# Exoc2 – Exocyst complex component 2, Rattus norvegicus

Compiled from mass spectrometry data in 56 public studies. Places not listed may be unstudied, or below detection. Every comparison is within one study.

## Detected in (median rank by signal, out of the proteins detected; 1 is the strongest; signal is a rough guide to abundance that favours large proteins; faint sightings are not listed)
• neurointermediate lobe of pituitary | #1100 of 7400 (2 studies, 890 to 1300)
• lateral septum | #850 of 3800 (1 study)
• medial prefrontal cortex | #1100 of 4500 (1 study)
• INS-1E cells | #2000 of 10000 (1 study)
• frontal cortex | #1500 of 5800 (2 studies, 760 to 2300)
• medial amygdala | #1400 of 4500 (1 study)
• cortical neurons | #1400 of 4700 (1 study)
• lung | #2000 of 7600 (2 studies, 2000 to 2100)
• nucleus accumbens | #1800 of 5900 (2 studies, 1200 to 2400)
• kidney | #1900 of 6200 (4 studies, 1900 to 2200)
• glomerulus | #1900 of 6200 (1 study)
• NR8383 cells | #1500 of 3700 (2 studies, 920 to 2100)
• R28 cells | #1600 of 4200 (1 study)
• hippocampus | #1700 of 4600 (8 studies, middle half 1600 to 1900)
• PC12 cells | #1500 of 2900 (2 studies, 800 to 2100)
• prostate | #1700 of 3900 (1 study)
• INS-1 832/13 cells | #1600 of 3200 (1 study)
• spinal cord | #2100 of 5500 (4 studies, 810 to 2800)
• trigeminal ganglion | #2100 of 4800 (1 study)
• neocortex | #1800 of 3300 (1 study)
• brain | #1800 of 3300 (6 studies, 1300 to 2800)
• kidney tubules | #2500 of 5900 (1 study)
• cerebellar white matter | #2300 of 4900 (1 study)
• cultured neuronal cells | #2600 of 6300 (1 study)
• cerebellum molecular layer | #2500 of 5100 (1 study)
• heart left ventricle | #2100 of 3400 (1 study)
• cerebral cortex | #2200 of 3900 (1 study)
• left ventricle | #2600 of 5400 (1 study)
• cardiac fibroblasts | #1900 of 2800 (1 study)
• right ventricle | #2600 of 5300 (1 study)
• cardiomyocytes | #2700 of 5500 (1 study)
• right atrium | #2800 of 5700 (1 study)
• testis | #2800 of 5600 (1 study)
• left atrium | #2800 of 5600 (1 study)
• primitive heart tube | #3200 of 7100 (1 study)
• liver | #3000 of 5600 (2 studies, 2800 to 3100)
• INS-1 cells | #2900 of 5000 (1 study)
• heart primordium | #3500 of 7200 (1 study)
• astrocytes | #2500 of 3700 (1 study)
• heart | #3500 of 6500 (2 studies, 2900 to 4000)
• submandibular gland | #3200 of 4700 (1 study)
• bone marrow mesenchymal stromal cells | #4600 of 7300 (1 study)

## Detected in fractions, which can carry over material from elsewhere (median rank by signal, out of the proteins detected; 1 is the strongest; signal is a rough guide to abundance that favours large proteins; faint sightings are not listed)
• frontal cortex, synaptosomes | #660 of 6700 (1 study)
• INS-1E cells, cytoplasm | #950 of 6800 (1 study)
• L6 myoblasts, membranes | #1300 of 6200 (1 study)
• hippocampus, synaptoneurosomes | #1100 of 3800 (1 study)

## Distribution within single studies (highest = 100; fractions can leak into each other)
• fractions of INS-1E cells: cytoplasm 100, whole 30, membranes 15, nucleus 7

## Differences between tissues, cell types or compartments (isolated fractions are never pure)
• cytoplasm vs total lysate [Rattus norvegicus INS-1E cells]: 2.5-fold higher (n=3)
• membrane fraction vs total lysate [Rattus norvegicus INS-1E cells]: 2.4-fold lower (n=3)
• nucleus vs total lysate [Rattus norvegicus INS-1E cells]: 4-fold lower (n=3)

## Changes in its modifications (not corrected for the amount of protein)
• S432 phosphorylation (O54921): hyperosmotic stress vs untreated [differentiated rat L6 myotubes]: 1.9-fold higher (n=3)